**Trypanosoma cruzi C4B63_75g56 CHAT domain containing protein**

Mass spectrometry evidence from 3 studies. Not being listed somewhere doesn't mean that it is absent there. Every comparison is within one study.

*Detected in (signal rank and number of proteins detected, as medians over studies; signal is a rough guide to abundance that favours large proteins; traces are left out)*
trypomastigotes — #1300 of 2300 (1 study)

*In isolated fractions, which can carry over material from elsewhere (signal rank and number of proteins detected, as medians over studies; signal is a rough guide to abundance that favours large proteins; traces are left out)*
cultured cells, soluble fraction — #270 of 2000 (1 study)

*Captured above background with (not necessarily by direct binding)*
anti-eIF4E4 IP vs control IgG IP, nutritional stress — immunoprecipitates from Trypanosoma cruzi Dm28c epimastigote lysates — 4.2x (n=2)